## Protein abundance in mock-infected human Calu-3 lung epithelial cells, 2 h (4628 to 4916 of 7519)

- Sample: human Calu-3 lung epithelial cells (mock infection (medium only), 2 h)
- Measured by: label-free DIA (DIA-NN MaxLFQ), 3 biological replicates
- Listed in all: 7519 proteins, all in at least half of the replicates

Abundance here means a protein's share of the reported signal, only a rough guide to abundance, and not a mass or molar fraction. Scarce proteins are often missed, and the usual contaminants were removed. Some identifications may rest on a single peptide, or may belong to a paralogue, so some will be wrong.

SDR39U1 (Epimerase family protein SDR39U1) [Q9NRG7]: 17 ppm; CNNM4 (Metal transporter CNNM4) [Q6P4Q7]: 17 ppm; BIRC6 (Dual E2 ubiquitin-conjugating enzyme/E3 ubiquitin-protein ligase BIRC6) [Q9NR09]: 17 ppm; SMIM7 (Small integral membrane protein 7) [Q9BQ49]: 17 ppm; RAB43 (Ras-related protein Rab-43) [Q86YS6]: 17 ppm; TTI2 (TELO2-interacting protein 2) [Q6NXR4]: 17 ppm; KNTC1 (Kinetochore-associated protein 1) [P50748]: 17 ppm; VPS26B (Vacuolar protein sorting-associated protein 26B) [Q4G0F5]: 17 ppm; SNRPC (U1 small nuclear ribonucleoprotein C) [P09234]: 17 ppm, detected in 2 of 3; ZFYVE16 (Zinc finger FYVE domain-containing protein 16) [Q7Z3T8]: 17 ppm; SPECC1 (Cytospin-B) [Q5M775]: 17 ppm; MED23 (Mediator of RNA polymerase II transcription subunit 23) [Q9ULK4]: 17 ppm; DGAT1 (Diacylglycerol O-acyltransferase 1) [O75907]: 17 ppm; CPSF4 (Cleavage and polyadenylation specificity factor subunit 4) [O95639]: 17 ppm; TIMMDC1 (Complex I assembly factor TIMMDC1, mitochondrial) [Q9NPL8]: 17 ppm; VTI1B (Vesicle transport through interaction with t-SNAREs homolog 1B) [Q9UEU0]: 17 ppm; TRAPPC6B (Trafficking protein particle complex subunit 6B) [Q86SZ2]: 17 ppm; PCID2 (PCI domain-containing protein 2) [Q5JVF3]: 17 ppm; ATF7IP (Activating transcription factor 7-interacting protein 1) [Q6VMQ6]: 17 ppm; VEZT (Vezatin) [Q9HBM0]: 17 ppm; SUMO2 (Small ubiquitin-related modifier 2) [P61956]: 17 ppm, detected in 2 of 3; ARMC1 (Armadillo repeat-containing protein 1) [Q9NVT9]: 17 ppm; GMEB2 (Glucocorticoid modulatory element-binding protein 2) [Q9UKD1]: 17 ppm; CNGB1 (Cyclic nucleotide-gated channel beta-1) [Q14028]: 17 ppm; RNF128 (E3 ubiquitin-protein ligase RNF128) [Q8TEB7]: 17 ppm; KDELR3 (ER lumen protein-retaining receptor 3) [O43731]: 17 ppm; DVL3 (Segment polarity protein dishevelled homolog DVL-3) [Q92997]: 17 ppm, detected in 2 of 3; PDCD4 (Programmed cell death protein 4) [Q53EL6]: 17 ppm; PHACTR4 (Phosphatase and actin regulator 4) [Q8IZ21]: 17 ppm.
F13A1 (Coagulation factor XIII A chain) [P00488]: 17 ppm; GSDME (Gasdermin-E) [O60443]: 17 ppm; NHLRC3 (NHL repeat-containing protein 3) [Q5JS37]: 17 ppm; RHBDD1 (Rhomboid-related protein 4) [Q8TEB9]: 17 ppm; GGPS1 (Geranylgeranyl pyrophosphate synthase) [O95749]: 17 ppm; RASAL2 (Ras GTPase-activating protein nGAP) [Q9UJF2]: 17 ppm; EMC10 (ER membrane protein complex subunit 10) [Q5UCC4]: 17 ppm; TPX2 (Targeting protein for Xklp2) [Q9ULW0]: 17 ppm; DPH2 (2-(3-amino-3-carboxypropyl)histidine synthase subunit 2) [Q9BQC3]: 17 ppm; SCYL3 (Protein-associating with the carboxyl-terminal domain of ezrin) [Q8IZE3]: 17 ppm; TTC9C (Tetratricopeptide repeat protein 9C) [Q8N5M4]: 17 ppm; CRELD1 (Protein disulfide isomerase CRELD1) [Q96HD1]: 17 ppm; PSMG3 (Proteasome assembly chaperone 3) [Q9BT73]: 17 ppm; CAMSAP1 (Calmodulin-regulated spectrin-associated protein 1) [Q5T5Y3]: 17 ppm; PHPT1 (14 kDa phosphohistidine phosphatase) [Q9NRX4]: 17 ppm; LENG1 (Leukocyte receptor cluster member 1) [Q96BZ8]: 17 ppm; SLC19A3 (Thiamine transporter 2) [Q9BZV2]: 17 ppm; CNOT8 (CCR4-NOT transcription complex subunit 8) [Q9UFF9]: 17 ppm; DPP7 (Dipeptidyl peptidase 2) [Q9UHL4]: 17 ppm; SURF2 (Surfeit locus protein 2) [Q15527]: 17 ppm; NIPSNAP3A (Protein NipSnap homolog 3A) [Q9UFN0]: 17 ppm; LEO1 (RNA polymerase-associated protein LEO1) [Q8WVC0]: 17 ppm; GK5 (Glycerol kinase 5) [Q6ZS86]: 17 ppm; SCD5 (Stearoyl-CoA desaturase 5) [Q86SK9]: 17 ppm; TFPI (Tissue factor pathway inhibitor) [P10646]: 17 ppm; SNCG (Gamma-synuclein) [F8W754]: 16 ppm; BSCL2 (Seipin) [Q96G97]: 16 ppm, detected in 2 of 3; SRCAP (Helicase SRCAP) [Q6ZRS2]: 16 ppm; SIGIRR (Single Ig IL-1-related receptor) [Q6IA17]: 16 ppm.
CACUL1 (CDK2-associated and cullin domain-containing protein 1) [Q86Y37]: 16 ppm; FRK (Tyrosine-protein kinase FRK) [P42685]: 16 ppm; COMMD4 (COMM domain-containing protein 4) [Q9H0A8]: 16 ppm; TRIM5 (Tripartite motif-containing protein 5) [Q9C035]: 16 ppm; SRA1 (Steroid receptor RNA activator 1) [Q9HD15]: 16 ppm; HDDC2 (5'-deoxynucleotidase HDDC2) [Q7Z4H3]: 16 ppm; RPP40 (Ribonuclease P protein subunit p40) [O75818]: 16 ppm; EXOSC1 (Exosome complex component CSL4) [Q9Y3B2]: 16 ppm; RB1 (Retinoblastoma-associated protein) [P06400]: 16 ppm; AFF4 (AF4/FMR2 family member 4) [Q9UHB7]: 16 ppm; CYB5R4 (Cytochrome b5 reductase 4) [Q7L1T6]: 16 ppm; RPS19BP1 (Active regulator of SIRT1) [Q86WX3]: 16 ppm; RHOQ (Rho-related GTP-binding protein RhoQ) [P17081]: 16 ppm; MAP3K11 (Mitogen-activated protein kinase kinase kinase 11) [Q16584]: 16 ppm; THADA (tRNA (32-2'-O)-methyltransferase regulator THADA) [Q6YHU6]: 16 ppm; EHMT2 (Histone-lysine N-methyltransferase EHMT2) [Q96KQ7]: 16 ppm; ACAD10 (Acyl-CoA dehydrogenase family member 10) [Q6JQN1]: 16 ppm; SOCS6 (Suppressor of cytokine signaling 6) [O14544]: 16 ppm; IMPA2 (Inositol monophosphatase 2) [O14732]: 16 ppm; GSTCD (Glutathione S-transferase C-terminal domain-containing protein) [Q8NEC7]: 16 ppm; NSUN5 (28S rRNA (cytosine-C(5))-methyltransferase) [Q96P11]: 16 ppm; ECSIT (Evolutionarily conserved signaling intermediate in Toll pathway, mitochondrial) [Q9BQ95]: 16 ppm; ZNRF2 (E3 ubiquitin-protein ligase ZNRF2) [Q8NHG8]: 16 ppm; ANKS3 (Ankyrin repeat and SAM domain-containing protein 3) [Q6ZW76]: 16 ppm; RPS6KA4 (Ribosomal protein S6 kinase alpha-4) [O75676]: 16 ppm; CALD1 (Caldesmon) [Q05682]: 16 ppm; CDC42EP4 (Cdc42 effector protein 4) [Q9H3Q1]: 16 ppm; TNFRSF21 (Tumor necrosis factor receptor superfamily member 21) [O75509]: 16 ppm; TRIM56 (E3 ubiquitin-protein ligase TRIM56) [Q9BRZ2]: 16 ppm.
URI1 (Unconventional prefoldin RPB5 interactor 1) [O94763]: 16 ppm; YRDC (Threonylcarbamoyl-AMP synthase) [Q86U90]: 16 ppm; PKP4 (Plakophilin-4) [Q99569]: 16 ppm; LGALSL (Galectin-related protein) [Q3ZCW2]: 16 ppm; CLCN3 (H(+)/Cl(-) exchange transporter 3) [P51790]: 16 ppm; AGO1 (Protein argonaute-1) [Q9UL18]: 16 ppm; RIOK3 (Serine/threonine-protein kinase RIO3) [O14730]: 16 ppm; SMYD3 (Histone-lysine N-methyltransferase SMYD3) [Q9H7B4]: 16 ppm; TRIM2 (Tripartite motif-containing protein 2) [Q9C040]: 16 ppm; DHX35 (Probable ATP-dependent RNA helicase DHX35) [Q9H5Z1]: 16 ppm; SEZ6L2 (Seizure 6-like protein 2) [Q6UXD5]: 16 ppm; REXO4 (RNA exonuclease 4) [Q9GZR2]: 16 ppm; LYRM7 (Complex III assembly factor LYRM7) [Q5U5X0]: 16 ppm; FXR2 (RNA-binding protein FXR2) [P51116]: 16 ppm; PARL (Presenilin-associated rhomboid-like protein, mitochondrial) [Q9H300]: 16 ppm; AFG2B (ATPase family gene 2 protein homolog B) [Q9BVQ7]: 16 ppm; L1CAM (Neural cell adhesion molecule L1) [P32004]: 16 ppm; PHF1 (PHD finger protein 1) [O43189]: 16 ppm; RAB34 (Ras-related protein Rab-34) [Q9BZG1]: 16 ppm; TTC34 (Tetratricopeptide repeat protein 34) [A0A1C7CYW7]: 16 ppm; VKORC1 (Vitamin K epoxide reductase complex subunit 1) [Q9BQB6]: 16 ppm, detected in 2 of 3; AKAP1 (A-kinase anchor protein 1, mitochondrial) [Q92667]: 16 ppm; RMC1 (Regulator of MON1-CCZ1 complex) [Q96DM3]: 16 ppm; C6orf47 (Uncharacterized protein C6orf47) [O95873]: 16 ppm; PPP2R5B (Serine/threonine-protein phosphatase 2A 56 kDa regulatory subunit beta isoform) [Q15173]: 16 ppm; FHIP2B (FHF complex subunit HOOK-interacting protein 2B) [Q86V87]: 16 ppm; PPIP5K2 (Inositol hexakisphosphate and diphosphoinositol-pentakisphosphate kinase 2) [O43314]: 16 ppm; SLC27A4 (Long-chain fatty acid transport protein 4) [Q6P1M0]: 16 ppm; MGAT1 (Alpha-1,3-mannosyl-glycoprotein 2-beta-N-acetylglucosaminyltransferase) [P26572]: 16 ppm.
PAFAH2 (Platelet-activating factor acetylhydrolase 2, cytoplasmic) [Q99487]: 16 ppm; BCAM (Basal cell adhesion molecule) [P50895]: 16 ppm; TMEM184C (Transmembrane protein 184C) [Q9NVA4]: 16 ppm; CNOT4 (CCR4-NOT transcription complex subunit 4) [O95628]: 16 ppm; COMMD9 (COMM domain-containing protein 9) [Q9P000]: 16 ppm; ARHGAP26 (Rho GTPase-activating protein 26) [Q9UNA1]: 16 ppm; CDKN2A (Cyclin-dependent kinase inhibitor 2A) [P42771]: 16 ppm; HOMER1 (Homer protein homolog 1) [Q86YM7]: 16 ppm; FAIM (Fas apoptotic inhibitory molecule 1) [Q9NVQ4]: 16 ppm; BCAS1 (Breast carcinoma-amplified sequence 1) [O75363]: 16 ppm; SLC44A1 (Choline transporter-like protein 1) [Q8WWI5]: 16 ppm; BPHL (Serine hydrolase BPHL) [Q86WA6]: 16 ppm; SYF2 (Pre-mRNA-splicing factor SYF2) [O95926]: 16 ppm; FUNDC2 (FUN14 domain-containing protein 2) [Q9BWH2]: 16 ppm; STX10 (Syntaxin-10) [O60499]: 16 ppm; TRMT11 (tRNA (guanine(10)-N(2))-methyltransferase TRMT11) [Q7Z4G4]: 16 ppm; SOS1 (Son of sevenless homolog 1) [Q07889]: 16 ppm; SPTY2D1 (Protein SPT2 homolog) [Q68D10]: 16 ppm; MYO15B (Unconventional myosin-XVB) [Q96JP2]: 16 ppm; GPS2 (G protein pathway suppressor 2) [Q13227]: 16 ppm; MAPK8 (Mitogen-activated protein kinase 8) [P45983]: 16 ppm; RMND5A (E3 ubiquitin-protein transferase RMND5A) [Q9H871]: 16 ppm; DAPP1 (Dual adapter for phosphotyrosine and 3-phosphotyrosine and 3-phosphoinositide) [Q9UN19]: 16 ppm; LRRC14 (Leucine-rich repeat-containing protein 14) [Q15048]: 16 ppm; RBM6 (RNA-binding protein 6) [P78332]: 16 ppm; SUPT7L (STAGA complex 65 subunit gamma) [O94864]: 16 ppm; RGL2 (Ral guanine nucleotide dissociation stimulator-like 2) [O15211]: 16 ppm; MAN2B2 (Epididymis-specific alpha-mannosidase) [Q9Y2E5]: 16 ppm; DDX51 (ATP-dependent RNA helicase DDX51) [Q8N8A6]: 16 ppm.
BUD13 (BUD13 homolog) [Q9BRD0]: 16 ppm; NAT1 (Arylamine N-acetyltransferase 1) [P18440]: 16 ppm; ZNF428 (Zinc finger protein 428) [Q96B54]: 16 ppm; MELTF (Melanotransferrin) [P08582]: 16 ppm; PHF8 (Histone lysine demethylase PHF8) [Q9UPP1]: 16 ppm; PINX1 (PIN2/TERF1-interacting telomerase inhibitor 1) [Q96BK5]: 16 ppm; CHD3 (Chromodomain-helicase-DNA-binding protein 3) [Q12873]: 16 ppm; DDHD2 (Triacylglycerol hydrolase DDHD2) [O94830]: 16 ppm; GNPDA2 (Glucosamine-6-phosphate deaminase 2) [Q8TDQ7]: 16 ppm; COPRS (Coordinator of PRMT5 and differentiation stimulator) [Q9NQ92]: 16 ppm; GDAP2 (Ganglioside-induced differentiation-associated protein 2) [Q9NXN4]: 16 ppm; OTUD7B (OTU domain-containing protein 7B) [Q6GQQ9]: 16 ppm; RNF25 (E3 ubiquitin-protein ligase RNF25) [Q96BH1]: 16 ppm; RELB (Transcription factor RelB) [Q01201]: 16 ppm; FRG1 (Protein FRG1) [Q14331]: 16 ppm; HPS5 (BLOC-2 complex member HPS5) [Q9UPZ3]: 16 ppm; LRRC8A (Volume-regulated anion channel subunit LRRC8A) [Q8IWT6]: 16 ppm; NEMP1 (Nuclear envelope integral membrane protein 1) [O14524]: 16 ppm; CCPG1 (Cell cycle progression protein 1) [Q9ULG6]: 16 ppm; IRF6 (Interferon regulatory factor 6) [O14896]: 16 ppm; SPC25 (Kinetochore protein Spc25) [Q9HBM1]: 16 ppm; NME4 (Nucleoside diphosphate kinase, mitochondrial) [O00746]: 16 ppm; ERO1B (ERO1-like protein beta) [Q86YB8]: 16 ppm; ARHGEF18 (Rho guanine nucleotide exchange factor 18) [Q6ZSZ5]: 16 ppm; BAK1 (Bcl-2 homologous antagonist/killer) [Q16611]: 16 ppm; NECTIN4 (Nectin-4) [Q96NY8]: 16 ppm; TMEM68 (DGAT1/2-independent enzyme synthesizing storage lipids) [Q96MH6]: 16 ppm; MBD3 (Methyl-CpG-binding domain protein 3) [O95983]: 16 ppm; ERCC4 (DNA repair endonuclease XPF) [Q92889]: 16 ppm.
PTRHD1 (Putative peptidyl-tRNA hydrolase PTRHD1) [Q6GMV3]: 16 ppm; GINS2 (DNA replication complex GINS protein PSF2) [Q9Y248]: 16 ppm; PHF23 (PHD finger protein 23) [Q9BUL5]: 16 ppm; CFLAR (CASP8 and FADD-like apoptosis regulator) [O15519]: 16 ppm; ANAPC1 (Anaphase-promoting complex subunit 1) [Q9H1A4]: 16 ppm; SETD1A (Histone-lysine N-methyltransferase SETD1A) [O15047]: 16 ppm; PRKACB (cAMP-dependent protein kinase catalytic subunit beta) [P22694]: 16 ppm; IFI44 (Interferon-induced protein 44) [Q8TCB0]: 16 ppm; BMP2K (BMP-2-inducible protein kinase) [Q9NSY1]: 16 ppm; KDM5A (Lysine-specific demethylase 5A) [P29375]: 16 ppm; PCGF2 (Polycomb group RING finger protein 2) [P35227]: 15 ppm; PPM1F (Protein phosphatase 1F) [P49593]: 15 ppm; R3HCC1 (R3H and coiled-coil domain-containing protein 1) [Q9Y3T6]: 15 ppm; YPEL5 (Protein yippee-like 5) [P62699]: 15 ppm; PRKRIP1 (PRKR-interacting protein 1) [Q9H875]: 15 ppm; DDX59 (Probable ATP-dependent RNA helicase DDX59) [Q5T1V6]: 15 ppm; UBAC1 (Ubiquitin-associated domain-containing protein 1) [Q9BSL1]: 15 ppm; CRAT (Carnitine O-acetyltransferase) [P43155]: 15 ppm; GGA2 (ADP-ribosylation factor-binding protein GGA2) [Q9UJY4]: 15 ppm; BRD8 (Bromodomain-containing protein 8) [Q9H0E9]: 15 ppm; ZBTB8OS (Protein archease) [Q8IWT0]: 15 ppm; ENPP4 (Bis(5'-adenosyl)-triphosphatase ENPP4) [Q9Y6X5]: 15 ppm; RNF14 (E3 ubiquitin-protein ligase RNF14) [Q9UBS8]: 15 ppm; ATAD2 (ATPase family AAA domain-containing protein 2) [Q6PL18]: 15 ppm; GORASP1 (Golgi reassembly-stacking protein 1) [Q9BQQ3]: 15 ppm; CTDP1 (RNA polymerase II subunit A C-terminal domain phosphatase) [Q9Y5B0]: 15 ppm; PI4K2A (Phosphatidylinositol 4-kinase type 2-alpha) [Q9BTU6]: 15 ppm; MLYCD (Malonyl-CoA decarboxylase, mitochondrial) [O95822]: 15 ppm; URB1 (Nucleolar pre-ribosomal-associated protein 1) [O60287]: 15 ppm.
RAB24 (Ras-related protein Rab-24) [Q969Q5]: 15 ppm; GLE1 (mRNA export factor GLE1) [Q53GS7]: 15 ppm; INTS13 (Integrator complex subunit 13) [Q9NVM9]: 15 ppm; TMEM38B (Trimeric intracellular cation channel type B) [Q9NVV0]: 15 ppm; TAGLN3 (Transgelin-3) [Q9UI15]: 15 ppm; FGD6 (FYVE, RhoGEF and PH domain-containing protein 6) [Q6ZV73]: 15 ppm; POLD3 (DNA polymerase delta subunit 3) [Q15054]: 15 ppm; MAN1A2 (Mannosyl-oligosaccharide 1,2-alpha-mannosidase IB) [O60476]: 15 ppm; TNFRSF10A (Tumor necrosis factor receptor superfamily member 10A) [O00220]: 15 ppm; RABGAP1L (Rab GTPase-activating protein 1-like) [Q5R372]: 15 ppm; PGPEP1 (Pyroglutamyl-peptidase 1) [Q9NXJ5]: 15 ppm; TMEM87A (Transmembrane protein 87A) [Q8NBN3]: 15 ppm; SPTBN2 (Spectrin beta chain, non-erythrocytic 2) [O15020]: 15 ppm; C18orf32 (UPF0729 protein C18orf32) [Q8TCD1]: 15 ppm; GEMIN8 (Gem-associated protein 8) [Q9NWZ8]: 15 ppm; EIF4ENIF1 (Eukaryotic translation initiation factor 4E transporter) [Q9NRA8]: 15 ppm; GPRC5C (G-protein coupled receptor family C group 5 member C) [Q9NQ84]: 15 ppm; GLA (Alpha-galactosidase A) [P06280]: 15 ppm; TANC1 (Protein TANC1) [Q9C0D5]: 15 ppm; RACGAP1 (Rac GTPase-activating protein 1) [Q9H0H5]: 15 ppm; L3HYPDH (Trans-3-hydroxy-L-proline dehydratase) [Q96EM0]: 15 ppm; SIPA1L3 (Signal-induced proliferation-associated 1-like protein 3) [O60292]: 15 ppm; VRK3 (Serine/threonine-protein kinase VRK3) [Q8IV63]: 15 ppm; ARHGEF7 (Rho guanine nucleotide exchange factor 7) [Q14155]: 15 ppm; LPIN1 (Phosphatidate phosphatase LPIN1) [Q14693]: 15 ppm; SGF29 (SAGA-associated factor 29) [Q96ES7]: 15 ppm; SNX11 (Sorting nexin-11) [Q9Y5W9]: 15 ppm; DNASE2 (Deoxyribonuclease-2-alpha) [O00115]: 15 ppm; CARNMT1 (Carnosine N-methyltransferase) [Q8N4J0]: 15 ppm.
PPP3CB (Serine/threonine-protein phosphatase 2B catalytic subunit beta isoform) [P16298]: 15 ppm; RETREG2 (Reticulophagy regulator 2) [Q8NC44]: 15 ppm; KBTBD2 (Kelch repeat and BTB domain-containing protein 2) [Q8IY47]: 15 ppm; TIMM29 (Mitochondrial import inner membrane translocase subunit Tim29) [Q9BSF4]: 15 ppm; SEL1L3 (Protein sel-1 homolog 3) [Q68CR1]: 15 ppm; MAD2L1BP (MAD2L1-binding protein) [Q15013]: 15 ppm; RNASEH2A (Ribonuclease H2 subunit A) [O75792]: 15 ppm; KLC3 (Kinesin light chain 3) [Q6P597]: 15 ppm; NBAS (NBAS subunit of NRZ tethering complex) [A2RRP1]: 15 ppm; PPFIBP1 (Liprin-beta-1) [Q86W92]: 15 ppm; CDC16 (Cell division cycle protein 16 homolog) [Q13042]: 15 ppm; EXD2 (Exonuclease 3'-5' domain-containing protein 2) [Q9NVH0]: 15 ppm; ERCC6L (DNA excision repair protein ERCC-6-like) [Q2NKX8]: 15 ppm; MBD1 (Methyl-CpG-binding domain protein 1) [Q9UIS9]: 15 ppm; TMEM177 (Transmembrane protein 177) [Q53S58]: 15 ppm; PAXIP1 (PAX-interacting protein 1) [Q6ZW49]: 15 ppm; ZNF346 (Zinc finger protein 346) [Q9UL40]: 15 ppm; IFI44L (Interferon-induced protein 44-like) [Q53G44]: 15 ppm; INTS5 (Integrator complex subunit 5) [Q6P9B9]: 15 ppm; TRAPPC9 (Trafficking protein particle complex subunit 9) [Q96Q05]: 15 ppm; CAV1 (Caveolin-1) [Q03135]: 15 ppm; RABEP1 (Rab GTPase-binding effector protein 1) [Q15276]: 15 ppm; SGTB (Small glutamine-rich tetratricopeptide repeat-containing protein beta) [Q96EQ0]: 15 ppm; SLC30A5 (Proton-coupled zinc antiporter SLC30A5) [Q8TAD4]: 15 ppm; KIAA1191 (Putative monooxygenase p33MONOX) [Q96A73]: 15 ppm; NUF2 (Kinetochore protein Nuf2) [Q9BZD4]: 15 ppm; SLC12A4 (Solute carrier family 12 member 4) [Q9UP95]: 15 ppm; PDPK1 (3-phosphoinositide-dependent protein kinase 1) [O15530]: 15 ppm; REEP4 (Receptor expression-enhancing protein 4) [Q9H6H4]: 15 ppm.
INCENP (Inner centromere protein) [Q9NQS7]: 15 ppm; STAT5B (Signal transducer and activator of transcription 5B) [P51692]: 15 ppm; MALT1 (Mucosa-associated lymphoid tissue lymphoma translocation protein 1) [Q9UDY8]: 15 ppm; SERPINE2 (Glia-derived nexin) [P07093]: 15 ppm; BACH1 (Transcription regulator protein BACH1) [O14867]: 15 ppm; SBF1 (Myotubularin-related protein 5) [O95248]: 15 ppm; IGF1R (Insulin-like growth factor 1 receptor) [P08069]: 15 ppm; PTPRH (Receptor-type tyrosine-protein phosphatase H) [Q9HD43]: 15 ppm; RANBP9 (Ran-binding protein 9) [Q96S59]: 15 ppm; PPM1L (Protein phosphatase 1L) [Q5SGD2]: 15 ppm; ABCB10 (ATP-binding cassette sub-family B member 10, mitochondrial) [Q9NRK6]: 15 ppm; RBM26 (RNA-binding protein 26) [Q5T8P6]: 15 ppm; POLG (DNA polymerase subunit gamma-1) [P54098]: 15 ppm; UVRAG (UV radiation resistance-associated gene protein) [Q9P2Y5]: 15 ppm; UBP1 (Upstream-binding protein 1) [Q9NZI7]: 15 ppm; ELP2 (Elongator complex protein 2) [Q6IA86]: 15 ppm; CRYZL1 (Quinone oxidoreductase-like protein 1) [O95825]: 15 ppm; PARP14 (Protein mono-ADP-ribosyltransferase PARP14) [Q460N5]: 15 ppm; CRYM (Ketimine reductase mu-crystallin) [Q14894]: 15 ppm; TTC9 (Tetratricopeptide repeat protein 9A) [Q92623]: 15 ppm; GCAT (2-amino-3-ketobutyrate coenzyme A ligase, mitochondrial) [O75600]: 15 ppm; PRAG1 (Inactive tyrosine-protein kinase PRAG1) [Q86YV5]: 15 ppm; EFNA5 (Ephrin-A5) [P52803]: 15 ppm; DUS2 (tRNA-dihydrouridine(20) synthase [NAD(P)+]-like) [Q9NX74]: 15 ppm; SH3YL1 (SH3 domain-containing YSC84-like protein 1) [Q96HL8]: 15 ppm; ABRACL (Costars family protein ABRACL) [Q9P1F3]: 15 ppm; CBX6 (Chromobox protein homolog 6) [O95503]: 15 ppm; ATG101 (Autophagy-related protein 101) [Q9BSB4]: 15 ppm.